**Amuc_1594 NCAIR mutase (PurE)-related protein-like protein in Akkermansia muciniphila [B2ULM7]**

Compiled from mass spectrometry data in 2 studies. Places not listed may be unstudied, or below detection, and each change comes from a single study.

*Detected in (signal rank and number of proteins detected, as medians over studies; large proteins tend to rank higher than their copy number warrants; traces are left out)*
* cultured cells — rank 910 of 1500 (1 study)

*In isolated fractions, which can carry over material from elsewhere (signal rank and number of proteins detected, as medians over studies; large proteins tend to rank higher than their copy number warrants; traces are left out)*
* cultured cells, extracellular vesicles — rank 290 of 1200 (1 study)

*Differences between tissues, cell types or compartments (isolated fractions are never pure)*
* extracellular vesicles vs EV-free supernatant [secreted fractions of Akkermansia muciniphila culture medium]: 16x higher (n=3)